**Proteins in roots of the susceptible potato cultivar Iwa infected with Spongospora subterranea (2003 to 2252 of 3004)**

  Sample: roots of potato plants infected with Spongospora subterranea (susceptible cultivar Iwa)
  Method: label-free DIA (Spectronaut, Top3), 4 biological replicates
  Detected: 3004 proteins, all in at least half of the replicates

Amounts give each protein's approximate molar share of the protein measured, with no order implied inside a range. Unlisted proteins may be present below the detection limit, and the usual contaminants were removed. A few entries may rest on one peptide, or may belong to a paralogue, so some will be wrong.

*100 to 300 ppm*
id	description	matched_species
A0A0H5R4L7	Enoyl reductase (ER) domain-containing protein	Spongospora subterranea
LOC102578760	Ribitol kinase	Solanum tuberosum
LOC102580368	26S protease regulatory subunit 6A homolog	Solanum tuberosum
LOC102582030	Basic 7S globulin 2 small subunit	Solanum tuberosum
LOC102583146	Calcineurin	Solanum tuberosum
LOC102584195	Dynamin	Solanum tuberosum
LOC102592271	Large ribosomal subunit protein uL3c	Solanum tuberosum
LOC102592855	Peptidyl-prolyl cis-trans isomerase	Solanum tuberosum
LOC102593561	Diaminopimelate decarboxylase 1, chloroplastic	Solanum tuberosum
LOC102593800	Protein phosphatase 2C	Solanum tuberosum
LOC102593878	PRIB5 protein	Solanum tuberosum
LOC102594033	ADP-ribosylation factor	Solanum tuberosum
LOC102595392	ST225	Solanum tuberosum
LOC102597779	WD_REPEATS_REGION domain-containing protein	Solanum tuberosum
LOC102597871	Gamma aminobutyrate transaminase isoform2	Solanum tuberosum
LOC102598997	Pectinesterase	Solanum tuberosum
LOC102599111	HIPL1 protein	Solanum tuberosum
LOC102605875	Serine/threonine-protein phosphatase	Solanum tuberosum
LOC107060721	N-acetyltransferase	Solanum tuberosum
M0ZQV9	Caffeoyl-CoA O-methyltransferase	Solanum tuberosum
M1A4R1	DNA-binding protein	Solanum tuberosum
M1A5N8	Glycosyl hydrolase family 17 protein	Solanum tuberosum
M1AP22	tRNA (guanine-N(7)-)-methyltransferase	Solanum tuberosum
M1ARF5	Acyl-CoA dehydrogenase	Solanum tuberosum
M1B8J5	P69F protein	Solanum tuberosum
M1BAA3	Protein transport protein SEC23	Solanum tuberosum
M1BTC4	DNA binding protein	Solanum tuberosum
M1CGC1	Nuclear RNA binding protein	Solanum tuberosum
M1CSF3	Coatomer subunit beta'	Solanum tuberosum
M1CZT6	Cinnamic acid 4-hydroxylase	Solanum tuberosum
StRPT4a	26S proteasome AAA-ATPase subunit RPT4a	Solanum tuberosum

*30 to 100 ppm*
gene_or_accession	description	organism
A0A0H5QQB9	Glucose-6-phosphate isomerase	Spongospora subterranea
A0A0H5R4H7	Small ribosomal subunit protein uS17 N-terminal domain-containing protein	Spongospora subterranea
A0A0H5R4M5	Ribosomal protein	Spongospora subterranea
A0A0H5R4Q2	ATP synthase subunit beta	Spongospora subterranea
A0A0H5R4R4	Proteasome subunit alpha type	Spongospora subterranea
A0A0H5R7A6	MmgE/PrpD N-terminal domain-containing protein	Spongospora subterranea
A0A0H5RJG3	Lipoxygenase domain-containing protein	Spongospora subterranea
A0A0H5RJV7	UV excision repair protein RAD23	Spongospora subterranea
atpB	ATP synthase subunit beta, chloroplastic	Solanum tuberosum
COQ6	Ubiquinone biosynthesis monooxygenase COQ6, mitochondrial	Solanum tuberosum
LDH-2	L-lactate dehydrogenase	Solanum tuberosum
LOC102577524	Single-stranded DNA binding protein	Solanum tuberosum
LOC102577582	15-cis-phytoene desaturase, chloroplastic/chromoplastic	Solanum tuberosum
LOC102577772	Transcription factor APFI	Solanum tuberosum
LOC102578170	Protein-serine/threonine phosphatase	Solanum tuberosum
LOC102578344	F17H15.1/F17H15.1	Solanum tuberosum
LOC102578519	60S acidic ribosomal protein P0	Solanum tuberosum
LOC102578867	CXE carboxylesterase	Solanum tuberosum
LOC102579037	RuvB-like helicase	Solanum tuberosum
LOC102579613	ADP-ribosylation factor	Solanum tuberosum
LOC102579815	Beta-galactosidase	Solanum tuberosum
LOC102579838	Protein trm112	Solanum tuberosum
LOC102580136	WD-repeat protein	Solanum tuberosum
LOC102580709	Nucleolar protein nop56	Solanum tuberosum
LOC102580758	Amine oxidase	Solanum tuberosum
LOC102580852	ER membrane protein complex subunit 1	Solanum tuberosum
LOC102580899	Mitogen-activated protein kinase	Solanum tuberosum
LOC102581218	Germin-like protein	Solanum tuberosum
LOC102581408	Pirin	Solanum tuberosum
LOC102581410	Serine/threonine protein kinase pk23	Solanum tuberosum
LOC102581624	Alpha-soluble NSF attachment protein	Solanum tuberosum
LOC102581627	Ubiquitinyl hydrolase 1	Solanum tuberosum
LOC102582145	Coatomer subunit alpha	Solanum tuberosum
LOC102582371	DUF642 domain-containing protein	Solanum tuberosum
LOC102583167	Acetyl-CoA carboxytransferase	Solanum tuberosum
LOC102583330	KH domain-containing protein	Solanum tuberosum
LOC102583421	3-beta hydroxysteroid dehydrogenase/isomerase family protein	Solanum tuberosum
LOC102583475	Heat shock protein 70kD	Solanum tuberosum
LOC102583489	Jacalin-type lectin domain-containing protein	Solanum tuberosum
LOC102583519	Endo-1,3(4)-beta-glucanase	Solanum tuberosum
LOC102583578	Esterase/lipase superfamily protein	Solanum tuberosum
LOC102583584	Methionyl-tRNA synthetase	Solanum tuberosum
LOC102583670	Protein OS-9	Solanum tuberosum
LOC102584048	ABC transporter A family member 2	Solanum tuberosum
LOC102584079	NEDD8-activating enzyme E1 catalytic subunit	Solanum tuberosum
LOC102584096	DUF7903 domain-containing protein	Solanum tuberosum
LOC102584109	4-hydroxyphenylpyruvate dioxygenase	Solanum tuberosum
LOC102584198	Elongation factor G, chloroplastic	Solanum tuberosum
LOC102584210	Placental protein 11	Solanum tuberosum
LOC102584305	EMB514	Solanum tuberosum
LOC102585095	Aspartic proteinase nepenthesin-1	Solanum tuberosum
LOC102585354	Early tobacco anther 1	Solanum tuberosum
LOC102585511	Protein kinase 1	Solanum tuberosum
LOC102585912	Epoxide hydrolase	Solanum tuberosum
LOC102586190	AlaT1	Solanum tuberosum
LOC102586542	26S proteasome non-ATPase regulatory subunit 1 homolog	Solanum tuberosum
LOC102586597	Trafficking protein particle complex subunit	Solanum tuberosum
LOC102586972	SET protein, phospatase 2A inhibitor	Solanum tuberosum
LOC102587246	Xaa-pro aminopeptidase	Solanum tuberosum
LOC102587422	Acid phosphatase 1	Solanum tuberosum
LOC102587460	DNA repair RAD52-like protein 2, chloroplastic	Solanum tuberosum
LOC102587690	Serine/threonine-protein phosphatase	Solanum tuberosum
LOC102588058	Aldehyde dehydrogenase (NAD+)	Solanum tuberosum
LOC102588091	Protein tyrosine phosphatase	Solanum tuberosum
LOC102588514	Cop11 protein	Solanum tuberosum
LOC102588604	Glucan endo-1,3-beta-D-glucosidase	Solanum tuberosum
LOC102588627	116 kD U5 small nuclear ribonucleoprotein component	Solanum tuberosum
LOC102589060	Histidyl-tRNA synthetase	Solanum tuberosum
LOC102589300	Alanine-glyoxylate aminotransferase	Solanum tuberosum
LOC102589545	Glycosyltransferase	Solanum tuberosum
LOC102590092	Syntaxin	Solanum tuberosum
LOC102590526	Basic 7S globulin 2 small subunit	Solanum tuberosum
LOC102590723	Epoxide hydrolase 1	Solanum tuberosum
LOC102591151	D-3-phosphoglycerate dehydrogenase	Solanum tuberosum
LOC102591161	Serine-type peptidase	Solanum tuberosum
LOC102591403	ACI14	Solanum tuberosum
LOC102591638	30S ribosomal protein S15, chloroplastic	Solanum tuberosum
LOC102591736	Pit1 protein	Solanum tuberosum
LOC102591737	Red chlorophyll catabolite reductase	Solanum tuberosum
LOC102592119	Nuclear acid binding protein	Solanum tuberosum
LOC102592290	SKP1-like protein	Solanum tuberosum
LOC102592517	CASP-like protein	Solanum tuberosum
LOC102592553	Terpene cyclase/mutase family member	Solanum tuberosum
LOC102592623	Major pollen allergen Ory s 1	Solanum tuberosum
LOC102592754	Dihydrolipoamide acetyltransferase component of pyruvate dehydrogenase complex	Solanum tuberosum
LOC102592788	Prohibitin	Solanum tuberosum
LOC102592901	3,4-dihydroxy-2-butanone kinase	Solanum tuberosum
LOC102593635	Pectin acetylesterase	Solanum tuberosum
LOC102593728	Lipoxygenase	Solanum tuberosum
LOC102593841	Glutathione transferase	Solanum tuberosum
LOC102594903	Carbon-sulfur lyase	Solanum tuberosum
LOC102595289	DNA binding protein	Solanum tuberosum
LOC102595528	NADH:ubiquinone reductase (non-electrogenic)	Solanum tuberosum
LOC102595545	Coiled-coil domain-containing protein 47	Solanum tuberosum
LOC102595890	Nuclear-pore anchor	Solanum tuberosum
LOC102595926	Smad nuclear interacting protein	Solanum tuberosum
LOC102596159	DEAD-box ATP-dependent RNA helicase 37	Solanum tuberosum
LOC102596204	Methylthioribose-1-phosphate isomerase	Solanum tuberosum
LOC102596779	Protein transport protein SEC61 subunit gamma	Solanum tuberosum
LOC102596818	Thiamine pyrophosphokinase	Solanum tuberosum
LOC102597197	Syntaxin-51	Solanum tuberosum
LOC102597674	Pyruvate kinase	Solanum tuberosum
LOC102597758	Miraculin	Solanum tuberosum
LOC102597804	Copper chaperone	Solanum tuberosum
LOC102597858	UDP-sulfoquinovose synthase	Solanum tuberosum
LOC102598324	Arsenical pump-driving atpase	Solanum tuberosum
LOC102598475	ATP binding protein	Solanum tuberosum
LOC102598598	STS14 protein	Solanum tuberosum
LOC102598863	Alpha-amylase	Solanum tuberosum
LOC102598897	XH/XS domain-containing protein	Solanum tuberosum
LOC102599672	Glycoside hydrolase family 28 protein / polygalacturonase (pectinase) family protein	Solanum tuberosum
LOC102599994	NMDA receptor-regulated protein	Solanum tuberosum
LOC102600166	Isoleucyl-tRNA synthetase	Solanum tuberosum
LOC102600279	Chalcone synthase	Solanum tuberosum
LOC102600589	Small ribosomal subunit protein mS29	Solanum tuberosum
LOC102600728	Phosphoglucomutase	Solanum tuberosum
LOC102601112	RuvB-like helicase	Solanum tuberosum
LOC102601132	Peptidylprolyl isomerase	Solanum tuberosum
LOC102601157	Methionine S-methyltransferase	Solanum tuberosum
LOC102601265	[Acyl-carrier-protein] S-malonyltransferase	Solanum tuberosum
LOC102601527	Xylanase Xyn2	Solanum tuberosum
LOC102602150	Cinnamoyl-CoA reductase	Solanum tuberosum
LOC102602312	Elongation factor Tu	Solanum tuberosum
LOC102602398	Mitochondrial pyruvate carrier	Solanum tuberosum
LOC102602599	Periplasmic beta-glucosidase	Solanum tuberosum
LOC102602759	26S proteasome subunit RPN5b	Solanum tuberosum
LOC102602882	Palmitoyl-protein thioesterase 1	Solanum tuberosum
LOC102603010	MAR-binding filament 1	Solanum tuberosum
LOC102603168	Tetratricopeptide repeat-containing protein	Solanum tuberosum
LOC102603490	Senescence-associated protein	Solanum tuberosum
LOC102603797	T-complex protein 1 subunit delta	Solanum tuberosum
LOC102603914	Cysteine protease 14	Solanum tuberosum
LOC102603929	Xyloglucan endotransglucosylase/hydrolase	Solanum tuberosum
LOC102604198	AT-hook motif nuclear-localized protein	Solanum tuberosum
LOC102604339	Epoxide hydrolase	Solanum tuberosum
LOC102604706	Arabinogalactan protein	Solanum tuberosum
LOC102604874	Gibberellin receptor GID1	Solanum tuberosum
LOC102604882	NADPH--cytochrome P450 reductase	Solanum tuberosum
LOC102604951	FAD-linked oxidoreductase 1	Solanum tuberosum
LOC102605035	Glycosyltransferase	Solanum tuberosum
LOC102605402	NADH dehydrogenase [ubiquinone] 1 alpha subcomplex subunit 12	Solanum tuberosum
LOC102605676	Subtilase	Solanum tuberosum
LOC102605850	Carboxypeptidase	Solanum tuberosum
LOC102606375	Spliceosomal protein sap	Solanum tuberosum
LOC102606445	Biotin carboxyl carrier protein of acetyl-CoA carboxylase	Solanum tuberosum
LOC107062006	Glycosyltransferase	Solanum tuberosum
M0ZJC5	Hydrolase, alpha/beta fold family protein	Solanum tuberosum
M0ZL69	Urea amidohydrolase	Solanum tuberosum
M0ZNU7	2-deoxyglucose-6-phosphate phosphatase	Solanum tuberosum
M0ZR67	Developmentally regulated GTP-binding protein	Solanum tuberosum
M0ZRZ7	Protein CDI	Solanum tuberosum
M0ZTJ2	Ubiquitinyl hydrolase 1	Solanum tuberosum
M0ZTN9	Ara4-interacting protein	Solanum tuberosum
M0ZUN6	p-coumarate 3-hydroxylase	Solanum tuberosum
M0ZWJ0	Maf protein	Solanum tuberosum
M0ZXD7	Aminomethyltransferase	Solanum tuberosum
M0ZXE1	P69B protein	Solanum tuberosum
M0ZXS8	RNA-binding protein	Solanum tuberosum
M1A081	Glucosidase 2 subunit beta	Solanum tuberosum
M1A118	Formyltetrahydrofolate deformylase	Solanum tuberosum
M1A383	Calreticulin	Solanum tuberosum
M1A4Q5	Dipeptide epimerase	Solanum tuberosum
M1A753	Zinc finger protein	Solanum tuberosum
M1A8I6	Ci21A protein	Solanum tuberosum
M1AGF6	Glutathione s-transferase	Solanum tuberosum
M1AH63	Carbonic anhydrase	Solanum tuberosum
M1AI35	ATP-dependent RNA helicase	Solanum tuberosum
M1AJ46	CSN5 protein	Solanum tuberosum
M1AJK6	Argininosuccinate lyase	Solanum tuberosum
M1ANE3	Cytochrome P450	Solanum tuberosum
M1AP59	Thioredoxin I	Solanum tuberosum
M1APJ5	Acyl-coenzyme A oxidase	Solanum tuberosum
M1ARW1	NADP-dependent glyceraldehyde-3-phosphate dehydrogenase	Solanum tuberosum
M1AXC9	D-alanine aminotransferase	Solanum tuberosum
M1AXK0	Serine protease	Solanum tuberosum
M1AXR0	Serine protease	Solanum tuberosum
M1AY42	Clostridium pasteurianum ferredoxin homolog	Solanum tuberosum
M1B3Z1	Uncharacterized protein	Solanum tuberosum
M1B730	U1 small nuclear ribonucleoprotein 70 kDa	Solanum tuberosum
M1B785	Electron transfer flavoprotein-ubiquinone oxidoreductase	Solanum tuberosum
M1BK50	Vetispiradiene synthase	Solanum tuberosum
M1BNL9	Isoamyl acetate-hydrolyzing esterase	Solanum tuberosum
M1BPW9	Peroxidase	Solanum tuberosum
M1BT38	Ubiquitin carboxyl-terminal hydrolase	Solanum tuberosum
M1BU77	TatD DNase domain-containing deoxyribonuclease	Solanum tuberosum
M1BUZ0	Germin-like protein	Solanum tuberosum
M1C2D2	DUF569 domain-containing protein	Solanum tuberosum
M1C2Y3	Glutamate decarboxylase	Solanum tuberosum
M1C3K6	(S)-2-hydroxy-acid oxidase	Solanum tuberosum
M1C8X8	Ribonucloprotein	Solanum tuberosum
M1CBM7	Yth domain-containing protein	Solanum tuberosum
M1CCW9	ISPH protein	Solanum tuberosum
M1CD12	NAD(P)H dehydrogenase (quinone)	Solanum tuberosum
M1CEB1	Uncharacterized protein	Solanum tuberosum
M1CEF7	NADH ubiquinone oxidoreductase B14 subunit	Solanum tuberosum
M1CHA2	Major pollen allergen Ory s 1	Solanum tuberosum
M1CMB3	Acyltransferase	Solanum tuberosum
M1CQZ1	Ankyrin repeat family protein	Solanum tuberosum
M1CUY6	Ubiquitin-fold modifier 1	Solanum tuberosum
M1CVR6	DUF26 domain-containing protein 1	Solanum tuberosum
M1CZV8	(Di)nucleoside polyphosphate hydrolase	Solanum tuberosum
M1D0J9	WD-repeat protein	Solanum tuberosum
M1D2M8	3-hydroxyisobutyrate dehydrogenase	Solanum tuberosum
M1D536	Cytokinin riboside 5'-monophosphate phosphoribohydrolase	Solanum tuberosum
M1D793	Ethylene-responsive RNA helicase	Solanum tuberosum
NDB1	External alternative NAD(P)H-ubiquinone oxidoreductase B1, mitochondrial	Solanum tuberosum
P10691	Sucrose synthase	Solanum tuberosum
Pain-1	Beta-fructofuranosidase	Solanum tuberosum
PAL-2	Phenylalanine ammonia-lyase 2	Solanum tuberosum
PLC1	Phosphoinositide phospholipase C	Solanum tuberosum
PR-5/319	Putative thaumatin-like protein	Solanum tuberosum
PVS1	Vetispiradiene synthase 1	Solanum tuberosum
Q43843	Ribulose-phosphate 3-epimerase, chloroplastic	Solanum tuberosum
RBCS1/RBCS3/RBCS4/…	Ribulose bisphosphate carboxylase small subunit, chloroplastic 1	Solanum tuberosum
rpl2-A	Large ribosomal subunit protein uL2cz/uL2cy	Solanum tuberosum
SPS	Probable sucrose-phosphate synthase	Solanum tuberosum
SS3	Soluble starch synthase 3, chloroplastic/amyloplastic	Solanum tuberosum
STH-21	Pathogenesis-related protein STH-21	Solanum tuberosum
STK	STOREKEEPER protein	Solanum tuberosum